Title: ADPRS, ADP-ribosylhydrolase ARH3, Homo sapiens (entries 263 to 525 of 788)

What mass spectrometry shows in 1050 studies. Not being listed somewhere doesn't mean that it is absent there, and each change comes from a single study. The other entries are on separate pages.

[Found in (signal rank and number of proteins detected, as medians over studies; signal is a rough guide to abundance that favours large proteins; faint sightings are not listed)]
adrenal medulla: #1400 of 2400 (1 study)
meibomian gland carcinoma cells: #1700 of 3800 (1 study)
SiHa cells (Homo sapiens with Human papillomavirus type 16): #1800 of 3900 (1 study)
Panc-1 cells: #2300 of 6600 (5 studies, 2000 to 3000)
2-cell embryo: #2200 of 6100 (1 study)
cartilage chondrocytes: #1600 of 3100 (1 study)
CCRF-CEM cells: #1700 of 3600 (1 study)
LOUCY cells: #1700 of 3600 (1 study)
iPSC-derived podocytes: #1700 of 3400 (1 study)
neuroepithelial stem cells: #1600 of 3200 (1 study)
LP-1 cells: #2600 of 8100 (1 study)
urothelial tumoroids: #1800 of 3800 (1 study)
OCI-Ly1 cells: #2500 of 7900 (1 study)
left ventricle: #2000 of 5000 (5 studies, 1400 to 3900)
anterior lens capsule: #2100 of 5500 (1 study)
aortic smooth muscle cells: #2100 of 5300 (1 study)
iPSC-derived macrophages: #1900 of 4500 (4 studies, 1600 to 2600)
giant cell tumor of bone cells: #2400 of 7000 (1 study)
ALL-SIL cells: #1600 of 3300 (1 study)
breast: #2200 of 5900 (3 studies, 1400 to 2800)
kidney organoids: #1800 of 3800 (2 studies, 1600 to 1900)
cancer cell lines: #2400 of 6900 (2 studies, 2300 to 2400)
HEK293T cells: #2200 of 5700 (36 studies, middle half 1700 to 2800)
iPSC-derived astrocytes (Homo sapiens with JC polyomavirus): #2500 of 7600 (1 study)
SK-MEL-239 cells: #2000 of 4700 (1 study)
OPM-2 cells: #2600 of 8100 (1 study)
HMEC-1 cells: #1700 of 3300 (1 study)
HT-29 cells: #2600 of 8300 (4 studies, 2000 to 2900)
AML cells: #2200 of 5800 (4 studies, 1800 to 2600)
mesenchymal stem cells: #2100 of 5400 (2 studies, 2000 to 2200)
teratoma: #1700 of 3400 (1 study)
RPE1 cells: #1900 of 4600 (3 studies, 1700 to 2900)
intestinal epithelial cell monolayers: #2100 of 5500 (1 study)
CD4+ T cells: #2500 of 7700 (3 studies, 1200 to 3700)
blood neutrophils: #1800 of 4000 (6 studies, 1700 to 2100)
U251 cells: #2400 of 6600 (2 studies, 2100 to 2700)
pluripotent stem cell-derived neurons: #1800 of 4100 (1 study)
epidermis: #1400 of 2400 (2 studies, 1400 to 1500)
HBEC3-KT cells: #2000 of 4600 (1 study)
left atrium: #2100 of 5300 (1 study)
MOLT-4 cells: #2200 of 5600 (2 studies, 2100 to 2200)
HEK293A cells: #1900 of 4400 (1 study)
right atrium: #2100 of 5200 (2 studies, 2000 to 2200)
urinary bladder: #2000 of 4600 (1 study)
iPSC-derived astrocytes: #2400 of 6800 (4 studies, 2100 to 3300)
H460 cells: #2400 of 6500 (1 study)
granulosa cells: #2000 of 4600 (3 studies, 2000 to 2400)
CD4+ CAR-T cells: #2100 of 5100 (1 study)
amnion: #1400 of 2100 (1 study)
LS180 cells: #3100 of 11000 (1 study)
umbilical vein endothelial cells: #2200 of 5600 (4 studies, 1900 to 2800)
frontal cortex: #1900 of 4100 (3 studies, 1600 to 2600)
HEL92.1.7 cells: #2300 of 5800 (1 study)
iPSC-derived dopaminergic neurons: #2800 of 8800 (1 study)
neutrophils: #1600 of 3100 (4 studies, 1500 to 2000)
luminal progenitor cells: #2300 of 5800 (1 study)
skin fibroblasts: #1900 of 4100 (9 studies, middle half 1500 to 2100)
hTERT RPE-1 cells: #2600 of 7800 (2 studies, 2100 to 3100)
pancreatic islets: #2100 of 5200 (2 studies, 1900 to 2400)
HMy2.C1R cells: #2600 of 7700 (1 study)
RPMI-8226 cells: #2300 of 6200 (2 studies, 2100 to 2600)
mature monocyte-derived dendritic cells (Homo sapiens with human herpesvirus 2): #1800 of 3800 (1 study)
monocyte-derived mature dendritic cells (Homo sapiens with Human alphaherpesvirus 2): #1800 of 3900 (1 study)
substantia nigra: #2100 of 5000 (2 studies, 1700 to 2500)
enteroids: #2400 of 6300 (1 study)
glioblastoma stem cells: #1700 of 3400 (1 study)
bone marrow plasma cells: #2300 of 5900 (1 study)
ERα-CALUX cells: #2100 of 4700 (1 study)
SK-N-BE(2) cells: #2400 of 6600 (2 studies, 2100 to 2800)
HK-2 cells (Homo sapiens with Severe acute respiratory syndrome coronavirus 2): #2000 of 4300 (1 study)
bone marrow mesenchymal stromal cells: #2100 of 4800 (2 studies, 1600 to 2600)
BT-474 cells: #2300 of 5800 (4 studies, 1200 to 3100)
colorectal tumor: #2500 of 7000 (2 studies, 2300 to 2800)
MDA-MB-415 cells: #1900 of 4000 (1 study)
midbrain organoids: #2000 of 4400 (2 studies, 1600 to 2400)
endothelial cells: #2000 of 4300 (1 study)
MOLT-16 cells: #1700 of 3400 (1 study)
A431/CCKBR cells: #1800 of 3500 (1 study)
Caki-2 cells: #1700 of 3300 (1 study)
Expi293F cells: #1800 of 3400 (1 study)
PSN1 cells: #2900 of 8900 (1 study)
heart: #2000 of 4200 (3 studies, 1100 to 2200)
prostate tumor orthograft (Homo sapiens with Mus musculus): #1700 of 3000 (1 study)
skeletal muscle myotubes: #1800 of 3400 (2 studies)
fibroblasts (Homo sapiens with human cytomegalovirus): #2500 of 6600 (1 study)
HaCaT cells: #2600 of 7100 (4 studies, 2100 to 3900)
Huh7 cells (Homo sapiens with SARS coronavirus): #2500 of 6500 (1 study)
coronary artery smooth muscle cells: #1800 of 3600 (2 studies, 1600 to 2100)
uterine fluid: #1500 of 2400 (1 study)
22Rv1 cells: #2200 of 5200 (7 studies, 1200 to 3500)
lung microvascular endothelial cells: #2100 of 4600 (1 study)
BJ-5ta cells: #2500 of 6400 (1 study)
bronchial epithelial cells: #2100 of 4600 (2 studies, 1600 to 2600)
Ishikawa cells: #2300 of 5400 (2 studies, 2200 to 2400)
NCI-H1975 cells: #2800 of 7900 (1 study)
blastocyst: #2400 of 5800 (1 study)
HUVEC-CS cells: #2400 of 5900 (1 study)
OVCAR-3 cells: #2900 of 8700 (2 studies, 1800 to 4000)
KYSE-270 cells: #2900 of 8300 (1 study)
umbilical cord blood: #1500 of 2200 (1 study)
iPSC-derived cortical neurons: #2300 of 5500 (2 studies, 1800 to 2800)
exocrine pancreas: #2400 of 5800 (2 studies, 2200 to 2600)
anus: #1600 of 2600 (1 study)
hepatocyte-like cells: #1800 of 3300 (1 study)
SUP-T1 cells: #1800 of 3100 (1 study)
HCT116 cells: #2400 of 5800 (27 studies, middle half 2200 to 2700)
WPMY-1 cells: #1700 of 3100 (1 study)
MRC-5 cells: #2400 of 5900 (1 study)
U937 cells: #2300 of 5400 (6 studies, 2000 to 3300)
A2780 cells: #2700 of 7300 (3 studies, 1700 to 2800)
HPAF-II cells: #2200 of 4900 (1 study)
honeycomb cyst airway: #1900 of 3500 (1 study)
epithelium overlying fibroblastic foci: #1600 of 2500 (1 study)
colon organoids: #2300 of 5400 (2 studies, 2300 to 2400)
perirhinal cortex: #2200 of 4900 (1 study)
mesangial cells: #2600 of 6800 (1 study)
iPS cells: #2700 of 7100 (2 studies, 2600 to 2800)
monocytes: #1900 of 3400 (2 studies, 1700 to 2000)
MRC-5 cells (Homo sapiens with Simian adenovirus Y25 with Severe acute respiratory syndrome coronavirus 2): #2500 of 5900 (1 study)
UPMM3 cells: #1800 of 3200 (1 study)
tumor pericytes: #2400 of 5600 (1 study)
hippocampus: #2100 of 4200 (3 studies, 2000 to 2900)
H4 neuroglioma cells: #1900 of 3500 (1 study)
Huh7 cells (Homo sapiens with MERS coronavirus): #2700 of 6900 (1 study)
pheochromocytoma cells: #1900 of 3600 (1 study)
DKFZ-BT40 cells: #2400 of 5600 (1 study)
ME-1 cells: #2400 of 5800 (1 study)
NCI-H23 cells: #2500 of 6100 (2 studies, 2000 to 3000)
B cells: #1700 of 2900 (3 studies, 1000 to 1800)
QBI-293 cells: #2700 of 7000 (1 study)
differentiated neurons: #1800 of 3200 (1 study)
Huh-7 Lunet cells: #1700 of 2700 (1 study)
oral squamous cell carcinoma: #2200 of 4600 (1 study)
ACH-3P cells: #1600 of 2600 (1 study)
naive pluripotent stem cells: #2100 of 4300 (1 study)
induced pluripotent stem cells: #2900 of 7800 (13 studies, middle half 2600 to 3500)
KG-1a cells: #2500 of 6000 (1 study)
HMC3 cells: #2900 of 8100 (2 studies, 2400 to 3500)
prostate: #1600 of 2500 (3 studies, 1500 to 1700)
DLD-1 cells: #2400 of 5600 (6 studies, 1300 to 3600)
liver spheroids: #2500 of 5900 (1 study)
cultured breast cell line: #2700 of 6900 (1 study)
MCF-7 cells: #2500 of 5900 (23 studies, middle half 2100 to 3000)
A673 cells: #2500 of 5900 (2 studies, 2200 to 2800)
bladder cancer cell lines: #2300 of 4900 (1 study)
interventricular septum: #2400 of 5400 (1 study)
pancreatic tumor epithelium: #1800 of 3200 (1 study)
MM.1S cells: #2500 of 5600 (8 studies, middle half 2200 to 2600)
NCI-H2030 cells: #2500 of 5600 (2 studies, 2200 to 2700)
dermal fibroblasts: #2500 of 5700 (8 studies, middle half 1700 to 2800)
hippocampal graft (Homo sapiens with Mus musculus): #2900 of 7600 (1 study)
ABC-1 cells: #1900 of 3300 (1 study)
kidney cortex: #2200 of 4600 (2 studies, 1900 to 2600)
olfactory mucosa: #1900 of 3300 (1 study)
low-density neutrophils: #1800 of 3100 (1 study)
nasal epithelium ALI culture (Homo sapiens with Severe acute respiratory syndrome coronavirus 2): #2200 of 4300 (1 study)
brain microvascular endothelial cells: #2400 of 5300 (3 studies, 2400 to 2600)
colon goblet cells: #2700 of 6800 (1 study)
brain organoids (Homo sapiens with Oropouche virus): #2400 of 5200 (1 study)
colon submucosa/wall: #1800 of 3000 (1 study)
Hs 766T cells: #1700 of 2700 (1 study)
myocardium: #1800 of 2800 (1 study)
BeWo b30 cells: #2100 of 4000 (1 study)
MKL-1 cells (Homo sapiens with Merkel cell polyomavirus): #2100 of 3900 (1 study)
cardiac fibroblasts: #2100 of 3900 (1 study)
monocyte-derived mature dendritic cells (Homo sapiens with Human alphaherpesvirus 1): #2100 of 3900 (1 study)
T47D cells: #2500 of 5600 (5 studies, 1400 to 3000)
thymus: #1800 of 3100 (1 study)
cultured adipocytes: #2600 of 6000 (1 study)
MO3.13 cells: #1900 of 3200 (1 study)
intermediate monocytes: #2100 of 4100 (1 study)
SD-1 cells: #2500 of 5700 (1 study)
UPMM2 cells: #1800 of 3000 (1 study)
DKFZ-BT66 cells: #2500 of 5700 (1 study)
podocytes: #1700 of 2400 (1 study)
T-REx-293 cells: #2800 of 7100 (2 studies, 2400 to 3200)
myotubes: #2300 of 4800 (1 study)
OE19 cells: #1900 of 3200 (1 study)
AC16 cells (Homo sapiens with Severe acute respiratory syndrome coronavirus 2): #2200 of 4400 (1 study)
peripheral blood leukemia cells: #2500 of 5600 (3 studies, 2500 to 3000)
JeKo-1 cells: #2500 of 5500 (1 study)
OCI-AML3 cells: #2400 of 5200 (2 studies, 1900 to 3000)
A549 cells (Homo sapiens with Influenza A virus): #3100 of 8600 (3 studies, 1800 to 3400)
A549 cells (Homo sapiens with Simian adenovirus Y25 with Severe acute respiratory syndrome coronavirus 2): #2700 of 6400 (1 study)
LS174T cells: #2300 of 4700 (2 studies, 2300 to 2400)
monocyte-derived mature dendritic cells: #2100 of 3900 (1 study)
MIA PaCa-2 cells: #2700 of 6100 (7 studies, 2500 to 4200)
SK-MEL-147 cells: #3000 of 8000 (1 study)
UT-7 cells: #2600 of 5900 (1 study)
pancreatic cancer cells: #2900 of 7000 (2 studies, 2100 to 3600)
NB1 cells: #3100 of 8300 (2 studies, 2500 to 3700)
AsPC-1 cells: #2800 of 6700 (1 study)
nasal epithelium ALI culture: #2200 of 4300 (1 study)
CHME3 cells: #2100 of 3800 (1 study)
olfactory bulb: #1900 of 3000 (2 studies, 1700 to 2100)
K562 cells: #2700 of 6000 (20 studies, middle half 2200 to 2800)
iPSC-derived endothelial cells: #2800 of 6700 (1 study)
dentate gyrus: #2400 of 4900 (1 study)
UM-UC-3 cells: #2500 of 5200 (1 study)
THP-1 macrophages: #2400 of 4900 (7 studies, 1500 to 3700)
bone marrow stromal stem cells: #2100 of 3700 (1 study)
liver: #2400 of 4800 (17 studies, middle half 2200 to 3000)
Ramos cells: #2600 of 5500 (4 studies, 2400 to 2800)
THP-1 cells: #2700 of 5900 (10 studies, middle half 2000 to 2900)
imBMEP-A cells: #2100 of 3500 (1 study)
HK-2 cells: #2400 of 4600 (2 studies, 2300 to 2400)
HFFF-TERT fibroblasts (Homo sapiens with human cytomegalovirus): #2700 of 5800 (1 study)
RKO cells: #2700 of 5900 (5 studies, 2100 to 3000)
osteoblasts: #2900 of 7100 (1 study)
trophectoderm stem cells: #1900 of 3000 (1 study)
muscle-tendon tissue: #1900 of 3000 (1 study)
induced neurons: #3100 of 7600 (3 studies, 1800 to 3400)
Huh7 cells: #3100 of 7600 (7 studies, 2100 to 3900)
Burkitt lymphoma tumor: #2400 of 4900 (1 study)
motor cortex: #1900 of 3000 (1 study)
cerebral cortex: #2600 of 5500 (4 studies, 2200 to 3500)
iPSC-derived neurons: #2900 of 6800 (6 studies, 2100 to 4300)
stem cell-derived cerebral organoids: #2600 of 5600 (1 study)
astrocytes (Homo sapiens with Severe acute respiratory syndrome coronavirus 2): #2600 of 5600 (1 study)
Calu-3 cells: #3100 of 7400 (2 studies, 2200 to 3900)
colon: #2400 of 4400 (5 studies, 1200 to 3000)
colorectal cancer organoids: #2800 of 6300 (2 studies, 1800 to 3800)
skin-derived mast cells: #2300 of 4100 (1 study)
KG-1 cells: #2800 of 6000 (1 study)
MCF7 and T47D cells: #3100 of 7400 (1 study)
LM2 cells: #3100 of 7400 (1 study)
acute myeloid leukemia cells: #2300 of 4300 (1 study)
KMS-34 cells: #2400 of 4700 (1 study)
occipital cortex: #2200 of 3800 (1 study)
SK-N-BE(2) cells (Homo sapiens with Human alphaherpesvirus 3): #2700 of 5600 (1 study)
astrocytes (Homo sapiens with Human immunodeficiency virus 1 with Severe acute respiratory syndrome coronavirus 2): #2700 of 5600 (1 study)
transplanted colon organoids: #2500 of 4700 (1 study)
EOL-1 cells: #2800 of 5900 (1 study)
THP-1 cells (Homo sapiens with Mycobacterium marinum): #2000 of 3100 (1 study)
A549-hACE2 cells (Homo sapiens with Severe acute respiratory syndrome coronavirus 2): #3000 of 6700 (1 study)
WM239A cells: #3100 of 7200 (1 study)
LM3 cells: #2600 of 5300 (1 study)
hepatocytes: #2400 of 4300 (4 studies, 2200 to 3100)
bone marrow mesenchymal stem cells: #3000 of 7100 (1 study)
QH cells: #2200 of 3500 (1 study)
HFF-1 cells (Homo sapiens with Human betaherpesvirus 5): #2600 of 5100 (1 study)
cardiac microtissues: #1900 of 2800 (1 study)
brain: #2500 of 4700 (5 studies, 1400 to 3000)
SIG-M5 cells: #2800 of 5800 (1 study)
pancreatic tumor: #3200 of 7600 (3 studies, 1700 to 4300)
astrocytes: #2500 of 4800 (2 studies, 2300 to 2800)
limbal epithelial stem cells: #2300 of 4100 (1 study)
PeTa cells: #2200 of 3700 (1 study)
valve interstitial cells: #3200 of 7600 (1 study)
MelJuSo cells: #2600 of 5000 (2 studies, 2200 to 3000)
SCaBER cells: #2700 of 5400 (1 study)
fibroblasts (Homo sapiens with Human betaherpesvirus 5): #3000 of 6900 (1 study)
thoracic aorta: #3000 of 6800 (1 study)
pluripotent stem cells: #2800 of 5600 (1 study)
K029A cells: #3000 of 6600 (1 study)
OV81.2 cells: #3100 of 7200 (1 study)
olfactory neuroepithelial cells: #2000 of 2900 (1 study)
A549 cells: #3100 of 6900 (19 studies, middle half 2700 to 3700)
iPSC-derived cardiomyocyte differentiation culture: #2400 of 4400 (1 study)
MOLM-13 cells: #2800 of 5800 (3 studies, 1300 to 2900)
keratinocytes: #2400 of 4100 (6 studies, 2000 to 2700)
brainstem organoids: #2000 of 3000 (1 study)
AML blasts: #2800 of 5800 (2 studies, 2600 to 3100)